# CNPY3 (Canopy FGF signaling regulator 3), Chlorocebus sabaeus [A0A0D9RGG3]

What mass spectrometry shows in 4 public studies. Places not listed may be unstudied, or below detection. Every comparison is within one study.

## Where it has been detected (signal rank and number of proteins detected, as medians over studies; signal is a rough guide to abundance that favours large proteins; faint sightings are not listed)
• Vero E6 cells: no. 1400 of 5100 (2 studies, 1200 to 1600)
• Vero E6 cells (Chlorocebus sabaeus with Severe acute respiratory syndrome coronavirus 2): no. 1500 of 4400 (3 studies, 1200 to 1900)
• COS-7 cells: no. 3200 of 7900 (1 study)